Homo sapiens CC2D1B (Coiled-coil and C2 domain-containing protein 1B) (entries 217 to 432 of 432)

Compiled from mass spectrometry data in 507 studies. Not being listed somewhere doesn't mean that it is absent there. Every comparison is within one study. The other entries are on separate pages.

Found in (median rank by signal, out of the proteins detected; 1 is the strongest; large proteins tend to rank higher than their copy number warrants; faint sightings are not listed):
- Jurkat cells [#3700 of 6800 (11 studies, middle half 3200 to 4300)]
- MM.1S cells [#3700 of 6900 (4 studies, 3000 to 4100)]
- colon cancer cells [#3500 of 6100 (1 study)]
- KM12L4a cells [#3400 of 5600 (1 study)]
- synovial fibroblasts [#3500 of 6000 (1 study)]
- OPM-2 cells [#4100 of 8100 (1 study)]
- U937 cells [#3600 of 6400 (3 studies, 1800 to 3700)]
- esophagus [#3500 of 5900 (2 studies, 3200 to 3800)]
- SK-MEL-239 cells [#3100 of 4700 (1 study)]
- H1299 cells [#3900 of 7500 (2 studies, 3900 to 4000)]
- anterior lens capsule [#3400 of 5500 (1 study)]
- A549 cells [#3900 of 7300 (17 studies, middle half 2800 to 4400)]
- HaCaT cells [#4200 of 8400 (3 studies, 4100 to 5100)]
- prostate cancer cells [#4200 of 8400 (2 studies, 4000 to 4400)]
- dental pulp stem cells [#3000 of 4400 (1 study)]
- neutrophils [#3300 of 5000 (1 study)]
- tumor pericytes [#3400 of 5600 (1 study)]
- SKOV3-IP1 cells [#3700 of 6300 (1 study)]
- H460 cells [#3700 of 6500 (1 study)]
- cholangiocytes [#4000 of 7500 (1 study)]
- gastric cancer cell lines [#4000 of 7500 (1 study)]
- testis [#3500 of 5700 (1 study)]
- articular chondrocytes [#4000 of 7200 (1 study)]
- hESC-derived organoids [#3900 of 7200 (1 study)]
- aortic endothelial cells [#3700 of 6100 (2 studies, 2100 to 5200)]
- granulosa cells [#3500 of 5700 (1 study)]
- U2OS cells [#4100 of 7500 (8 studies, middle half 3600 to 4500)]
- U251 cells [#3800 of 6600 (2 studies, 3000 to 4700)]
- mesenchymal stem cells [#3900 of 6900 (2 studies)]
- H441 cells [#4200 of 7700 (2 studies, 3800 to 4500)]
- THP-1 cells (Homo sapiens with Semliki Forest virus) [#3300 of 4900 (1 study)]
- AGS cells [#3400 of 5300 (3 studies, 3200 to 4100)]
- LM3 cells [#3400 of 5300 (1 study)]
- SUM159PT cells [#3700 of 6000 (4 studies, 2400 to 3800)]
- MCF10A cells [#4100 of 7300 (4 studies, 2600 to 4700)]
- perirhinal cortex [#3300 of 4900 (1 study)]
- CD8+ CAR-T cells [#3800 of 6400 (1 study)]
- SH-SY5Y cells [#4400 of 8400 (9 studies, middle half 4300 to 4700)]
- HaCaT cells (Homo sapiens with Human alphaherpesvirus 1) [#3900 of 6600 (1 study)]
- sperm [#3400 of 5000 (1 study)]
- LNCaP cells [#3800 of 6400 (4 studies, 3400 to 5100)]
- HL-60 cells [#3600 of 5600 (2 studies, 3100 to 4100)]
- SW1990 cells [#4100 of 7000 (1 study)]
- cerebral organoids [#4300 of 7800 (1 study)]
- hepatic stellate cells [#3900 of 6400 (1 study)]
- midbrain organoids [#3900 of 6300 (1 study)]
- iPSC-derived myoblasts [#3700 of 5700 (1 study)]
- Ramos cells [#4000 of 6700 (2 studies, 3700 to 4300)]
- iPSC-derived retinal pigment epithelium [#4200 of 7600 (1 study)]
- SU.86.86 cells [#4400 of 7900 (1 study)]
- Huh7 cells [#4300 of 7600 (7 studies, 3600 to 6100)]
- cervical squamous cell carcinoma cells [#3900 of 6300 (1 study)]
- Mono-Mac-6 cells [#3800 of 6000 (1 study)]
- CD34+ hematopoietic stem/progenitor cells [#4100 of 7000 (1 study)]
- COR-L24 cells [#4600 of 8500 (1 study)]
- glioblastoma cells [#4100 of 6800 (4 studies, 830 to 4100)]
- 293T cells (Homo sapiens with Severe acute respiratory syndrome coronavirus 2) [#4300 of 7600 (1 study)]
- liver sinusoidal endothelial cells [#4100 of 6800 (1 study)]
- SW620 cells [#4300 of 7300 (2 studies, 3200 to 5300)]
- induced neurons [#4500 of 8100 (2 studies, 3000 to 6000)]
- EOL-1 cells [#3800 of 5900 (1 study)]
- HUVEC [#4600 of 8500 (3 studies, 3300 to 5300)]
- A549-ACE2 cells (Homo sapiens with Severe acute respiratory syndrome-related coronavirus) [#3800 of 5700 (1 study)]
- temporal cortex [#3700 of 5300 (1 study)]
- iPSC-derived macrophages [#3700 of 5300 (3 studies, 2400 to 4000)]
- HEK293 cells [#4300 of 7200 (21 studies, middle half 3600 to 4800)]
- Huh7 cells (Homo sapiens with MERS coronavirus) [#4200 of 6900 (1 study)]
- GP2d cells [#4000 of 6200 (1 study)]
- stem cell-derived cerebral organoids [#3800 of 5600 (1 study)]
- MFM223 and MDA-MB-231 cells [#4200 of 6900 (1 study)]
- NCI-H292 cells [#3900 of 6000 (1 study)]
- low-grade serous ovarian carcinoma cell lines [#3800 of 5500 (1 study)]
- RS4;11 cells [#3900 of 5800 (1 study)]
- 293T cells [#4500 of 7600 (1 study)]
- exocrine pancreas [#4300 of 6700 (1 study)]
- colon organoids [#4500 of 7400 (1 study)]
- astrocytes [#3900 of 5600 (1 study)]
- HMy2.C1R cells [#4600 of 7700 (1 study)]
- SW480 cells [#4500 of 7400 (6 studies, 2300 to 5300)]
- myocardium [#4000 of 6000 (1 study)]
- endothelial colony forming cells [#4800 of 8300 (1 study)]
- UT-7 cells [#4000 of 5900 (1 study)]
- patient-derived tumoroids [#4300 of 6600 (1 study)]
- peripheral blood leukemia cells [#3900 of 5600 (1 study)]
- cultured adipocytes [#4100 of 6000 (1 study)]
- IMR-90 cells [#4600 of 7500 (1 study)]
- MM6 cells [#4100 of 5900 (1 study)]
- SK-MEL-2 cells [#4300 of 6600 (1 study)]
- Flp-In 293 cells [#4700 of 7700 (1 study)]
- OCI-AML3 cells [#4200 of 6000 (1 study)]
- HepG2 cells [#4800 of 7800 (9 studies, middle half 3500 to 4900)]
- lentoid bodies [#5000 of 8700 (1 study)]
- PC-3 cells [#4600 of 7200 (4 studies, 3500 to 5000)]
- OCI-Ly1 cells [#4900 of 7900 (1 study)]
- MIA PaCa-2 cells [#4500 of 6800 (5 studies, 2400 to 5100)]
- OV231 cells [#4600 of 7200 (1 study)]
- cultured cancer cells [#5000 of 8300 (1 study)]
- intestinal organoid monolayers (Homo sapiens with microbial community) [#4400 of 6300 (1 study)]
- A431 cells [#4900 of 8000 (2 studies, 4300 to 5500)]
- MV4-11 cells [#4700 of 7400 (3 studies, 4200 to 5200)]
- kidney endothelial cells [#5100 of 8500 (1 study)]
- HEK293 Flp-In cells [#5100 of 8400 (1 study)]
- NCI-H660 cells [#5400 of 9500 (1 study)]
- trophectoderm-like cells [#5100 of 8600 (1 study)]
- lung endothelial cells [#5100 of 8500 (1 study)]
- HAP1 cells [#5200 of 8600 (3 studies, 3500 to 5200)]
- QBI-293 cells [#4700 of 7000 (1 study)]
- MEG-01 cells [#4800 of 7300 (2 studies, 4700 to 4800)]
- thoracic aorta [#4700 of 6800 (1 study)]
- cardiac endothelial cells [#5200 of 8400 (1 study)]
- brain endothelial cells [#5300 of 8500 (1 study)]
- blood outgrowth endothelial cells [#5300 of 8300 (1 study)]
- ovarian tumor [#5200 of 8100 (2 studies, 5100 to 5400)]
- liver endothelial cells [#5300 of 8400 (1 study)]
- GSC456 glioblastoma stem cells [#4800 of 7000 (1 study)]
- iPSC-derived neural cells [#5300 of 8300 (1 study)]
- KYSE-270 cells [#5400 of 8300 (1 study)]
- colorectal tumor [#6000 of 10000 (1 study)]
- lymphoma cell lines [#5700 of 9100 (1 study)]
- HMC3 cells [#5400 of 8100 (2 studies, 5300 to 5500)]
- mammary xenograft tumor (Homo sapiens with Mus musculus) [#5400 of 8100 (1 study)]
- T-REx-293 cells [#5700 of 8900 (1 study)]
- Mast97 cells [#6000 of 8700 (1 study)]

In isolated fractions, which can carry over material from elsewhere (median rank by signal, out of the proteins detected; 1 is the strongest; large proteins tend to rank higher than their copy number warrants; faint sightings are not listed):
- Caco-2 cells, extracellular vesicles [#270 of 1700 (1 study)]
- HEK293T cells, extracellular vesicles [#770 of 4200 (1 study)]
- spinal cord, synaptoneurosomes [#1100 of 5500 (1 study)]
- HEK293F cells, cytoplasm [#1300 of 5700 (1 study)]
- brain white matter, myelin [#1200 of 4600 (1 study)]
- fibroblasts, cytosol [#1600 of 6100 (1 study)]
- K562 cells, NP-40-soluble fraction [#1600 of 5400 (1 study)]
- fibroblasts, cytosol (Homo sapiens with Murine respirovirus) [#1700 of 5900 (1 study)]
- glioblastoma cells, mitochondria-associated membranes [#2000 of 7500 (1 study)]

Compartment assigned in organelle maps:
- cytosol (UniProt gives nucleus) [SGBS preadipocytes, A549 cells]
- cytosol [HEK293 cells]

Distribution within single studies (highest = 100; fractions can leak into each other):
- foreskin fibroblasts 100, embryoid bodies 51, induced pluripotent stem cells 47
- SK-MEL-3 cells 100, A375 cells 73, G-361 cells 62, SK-MEL-1 cells 55, down to RPMI-7951 cells 39
- COG-LL-394h cells 100, TALL-104 cells 95, KOPN-8 cells 69, BE-13 cells 65, down to PF-382 cells 26
- COR-L24 cells 100, SU.86.86 cells 96, KYSE-270 cells 43, TT cells 32
- RPE1 cells 100, HEK293T cells 56, HCT116 cells 49, U2OS cells 45
- SNU-387 cells 100, HuH-1 cells 71, HLE cells 69, HLF cells 58, down to HepG2 cells 22
- LPS141 cells 100, SK-MEL-147 cells 87, SK-MEL-2 cells 70, K562 cells 66, down to A431 cells 38
- AsPC-1 cells 100, PANC-1 cells 97, MIA PaCa-2 cells 63, HPAC cells 50, down to Panc 10.05 cells 22
- SNU-387 cells 100, HuH-1 cells 72, HLE cells 70, PH5CM-LTb1 cells 64, down to HepG2 cells 22
- fractions of HEK293T cells: SEC61b-positive ER membrane vesicles 100, microsomes 36, whole 30

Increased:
- primary human coronary artery endothelial cells cultured for 7 days | 1% O2 vs 20% O2 for 7 days | 2x (n=5)
- embryoid bodies differentiated from human HS980 embryonic stem cells vs human HS980 embryonic stem cells | embryoid body differentiation vs undifferentiated stem cells | 1.3x (n=3)
- human HCC827 lung adenocarcinoma cells | gefitinib-resistant HCC827/GR vs parental HCC827 | 1.5x (n=3)
- human HCT116 cells with auxin-inducible degron-tagged UPF1 | auxin-induced UPF1 depletion (24 h) vs DMSO | 1.6x (n=4)
- AIFM1 complex size-exclusion fractions (100-200 kDa) of lysates from human HEK293T cells | AIFM1 knockout vs wild type | quantified only in AIFM1 KO (n=4)
- human HT-29 colorectal adenocarcinoma cells | 25 µM mitragynine (24 h) vs DMSO vehicle | 1.7x (n=5)
- human HT-29 colorectal adenocarcinoma cells | 50 µM mitragynine (24 h) vs DMSO vehicle | 1.6x (n=5)
- human induced pluripotent stem cells differentiated into keratinocytes in culture | day 17 of differentiation vs day 0 | 2x (n=5)
- human Ff-I01 iPSCs differentiated into hepatocyte-like cells in 2D culture | day 4 of differentiation vs day 0 iPSCs | 1.5x (n=2)
- human Ff-I01 iPSCs differentiated into hepatocyte-like cells in 2D culture | day 13 of differentiation vs day 0 iPSCs | 1.4x (n=3)
- human Ff-I01 iPSCs differentiated into hepatocyte-like cells in 2D culture | day 21 of differentiation vs day 0 iPSCs | 1.8x (n=3)
- lysosomes isolated by Lyso-IP from human K562 CRISPRi cells (total lysosomal extract) | MYLIP knockdown vs non-targeting control | 1.5x (n=3)
- human LNCaP prostate cancer cells vs human RWPE-1 benign prostate epithelial cells | LNCaP prostate cancer cells vs benign RWPE-1 cells, both in MEM | 1.6x (n=3)
- human LNCaP cells grown in charcoal-stripped serum medium | 10 nM R1881 vs ethanol vehicle | 1.5x (n=3)
- human MCF10A cells | TGF-β1 (10 days) vs untreated | 1.3x (n=2)
- human MDA-MB-231 triple-negative breast cancer cells | cisplatin-resistant vs cisplatin-sensitive | 1.8x (n=3)
- human MDA-MB-231 triple-negative breast cancer cells | radioresistant vs parental (radiosensitive) | 2.9x (n=3)
- human pancreatic ductal adenocarcinoma cells | JWJ-01-306 (5 days) vs DMSO | 1.6x (n=3)
- human ReNcell neural stem cells differentiated into neurons | day 8 vs day 0 of neuronal induction, 2D culture | 1.4x (n=2)
- human naive pluripotent stem cells differentiated in 2D culture toward trophectoderm | 2% DMSO vs N2B27 medium without DMSO | 1.6x

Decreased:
- primary B cells isolated from human peripheral blood and cultured | EBV infection (7 days) vs uninfected | 1.3x (n=3)
- human FreeStyle 293-F (HEK293) suspension cells | AAV5 triple transfection (72 h) vs mock transfection | 1.6x (n=3)
- human HEK293T cells | cysteine-free medium vs complete medium (24 h) | 1.7x (n=4)
- human HEK293T cells | MG132 vs DMSO in cysteine-free medium | 2x (n=4)
- H9 human embryonic stem cells differentiating into induced neurons by NGN2 induction | day 4 vs day 0 of neuronal differentiation | 1.6x (n=2)
- H9 human embryonic stem cells differentiating into induced neurons by NGN2 induction | day 6 vs day 0 of neuronal differentiation | 2x (n=2)
- H9 human embryonic stem cells differentiating into induced neurons by NGN2 induction | day 8 vs day 0 of neuronal differentiation | 2x (n=2)
- H9 human embryonic stem cells differentiating into induced neurons by NGN2 induction | day 10 vs day 0 of neuronal differentiation | 1.9x (n=2)
- H9 human embryonic stem cells differentiating into induced neurons by NGN2 induction | day 12 vs day 0 of neuronal differentiation | 2x (n=2)
- human induced pluripotent stem cells 201B7 vs human dermal fibroblasts HDF1388 in culture | iPSC 201B7 vs parental dermal fibroblasts | 3.6x (n=3)
- small extracellular vesicles from the supernatant of human iPSC-derived astrocytes | JC polyomavirus infection (day 21) vs mock infection | 1.8x (n=4)
- human KOLF2.1J iPSCs differentiated into neurons in culture | day 3 of neuronal differentiation vs undifferentiated iPSCs | 2.4x (n=5)
- human KOLF2.1J iPSCs differentiated into neurons in culture | day 7 of neuronal differentiation vs undifferentiated iPSCs | 3.1x (n=5)
- human KOLF2.1J iPSCs differentiated into neurons in culture | day 10 of neuronal differentiation vs undifferentiated iPSCs | 2.7x (n=5)
- human KOLF2.1J iPSCs differentiated into neurons in culture | day 14 of neuronal differentiation vs undifferentiated iPSCs | 2.6x (n=5); this study has 2 more such comparisons
- human K029A melanoma cells | chronic BRAF-inhibitor resistant vs parental, both DMSO-treated | 1.6x (n=3)
- human K562 chronic myeloid leukemia cells and their imatinib-resistant derivative ImR | imatinib-resistant ImR vs parental K562, both drug-free | 1.4x (n=4)
- formalin-fixed paraffin-embedded kidney explant tissue from humans | diabetic kidney disease vs non-diseased kidney | 1.7x (n=5)
- soluble nuclear fraction of human MB135 myoblasts with inducible PABPN1 Ala16 | doxycycline-induced expanded PABPN1 (Ala16) vs vehicle | 19x (n=3)
- human PaTu-8902 pancreatic cancer cells | 500 nM brequinar (7 days) vs DMSO | 1.3x (n=3)
- human PSN1 pancreatic cancer cells | JNJ-64619178 plus indisulam (96 h) vs DMSO | 1.5x (n=8)
- laser-microdissected formalin-fixed post-mortem human brain tissue | MS chronic inactive lesion vs control white matter | quantified only in control white matter (n=3)

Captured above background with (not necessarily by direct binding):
- streptavidin pull-downs of biotinylated proteins from CD9-knockout human A549 lung epithelial cells | CD9-TurboID vs cytosolic TurboID, 240 min biotin | quantified only in CD9 uninfected 240 min (n=3)
- His-tag pull-downs from cultured human cells | His-VAPA pull-down vs His-GFP alone | 3.6x (n=4)
- streptavidin pull-downs of biotinylated proteins from human Flp-In T-REx 293 cells expressing TurboID fusions | TurboID-TMEM192 vs cytosolic TurboID-NES, both after starvation and replenishment | quantified only in TMEM192 replenished (n=3)
- anti-HA pull-downs from human HEK293T cells | HA-GABARAP-L2 WT pull-down vs HA-only control | quantified only in GABARAP-L2 WT (n=3)
- anti-HA pull-downs from human HEK293T cells | HA-GABARAP-L2 S87/88A pull-down vs HA-only control | quantified only in S87/88A (n=3)
- anti-FLAG pull-downs from human HEK293T cells | FLAG-GABARAPL1 pull-down vs control | quantified only in GABARAPL1 WT (n=2)

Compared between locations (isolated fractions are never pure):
- Homo sapiens | primary adipocytes vs stromal vascular fraction | 2.1x higher (n=7)
- Homo sapiens CD4+ T cells | nucleus vs cytosol, resting cells | 2.7x lower (n=3)
- Homo sapiens CD4+ T cells | membrane/organelle fraction vs cytosol, resting cells | 1.6x lower (n=3)
- cortical brain tissue of healthy adult humans | isolated cerebral vessels vs bulk cortical tissue | 4x lower (n=4)
- Homo sapiens | fibroblasts vs iPSCs | 2.1x higher (n=3)
- Homo sapiens | foreskin fibroblasts vs H9 embryonic stem cells | 1.7x higher (n=3)
- Homo sapiens | foreskin fibroblasts vs HS980 embryonic stem cells | 1.6x higher (n=3)
- Homo sapiens HEK293F cells | nuclear fraction vs cytoplasmic fraction | 1.7x lower (n=4)
- Homo sapiens | HLE cells vs PH5CH hepatocytes | 2x higher (n=3)
- Homo sapiens | HT-29 cells vs iPSCs | 1.6x higher (n=3)
- extracellular vesicles from conditioned medium of human Jurkat cells | 100,000 g pellet vs 10,000 g pellet | 1.7x higher (n=3)
- Homo sapiens | skull vs pelvis | 1.6x higher (n=15)

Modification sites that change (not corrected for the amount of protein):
- S209 phosphorylation (Q5T0F9): human RPE-1 retinal pigment epithelial cells | DYRK1A(WT)-SFB overexpression vs parental | 1.3x higher (n=4)
- S209 phosphorylation (Q5T0F9): human RPE-1 retinal pigment epithelial cells | kinase-dead DYRK1A(K188R)-SFB vs wild-type DYRK1A-SFB overexpression | 1.3x lower (n=4)
- S209 phosphorylation (Q5T0F9): human skin-derived mast cells cultured from skin | SCF (30 min) vs untreated | 2.3x lower (n=3)
- S209 phosphorylation (Q5T0F9): human skin-derived mast cells cultured from foreskin tissue | SCF (30 min) vs untreated | 2.3x lower (n=3)
- S524 phosphorylation (Q5T0F9): human retinal pigment epithelial cells | okadaic acid vs untreated | 1.4x higher (n=3)
- S528 phosphorylation (Q5T0F9): washed blood platelets from healthy adult volunteers | CRP-XL (10 µg/ml, 5 min) vs resting | 2.1x lower (n=5)
- S528 phosphorylation (Q5T0F9): human HaCaT cells | 10% serum (10 min) vs untreated | 2.2x lower (n=4)
- S528 phosphorylation (Q5T0F9): human PANC-1 pancreatic carcinoma cells | vvDD-IL2 vaccinia virus infection vs mock | 2.3x lower (n=4)
- S528 phosphorylation (Q5T0F9): human RPE1 epithelial cells | DYRK1B-SFB overexpression (doxycycline, 36 h) vs DYRK1B control line | 1.9x higher (n=2)
- S528 phosphorylation (Q5T0F9): human pluripotent stem cells differentiating into cerebral organoids | 8 days vs 0 min of differentiation | 1.3x lower (n=4)
- T374 phosphorylation (Q5T0F9): human cardiac myocytes (HCM) in culture | 10% serum (10 min) vs untreated | 11x higher (n=4)
- T374 phosphorylation (Q5T0F9): human retinal pigment epithelial cells | USP7 inhibitor (4 h) vs untreated | 1.4x lower (n=2)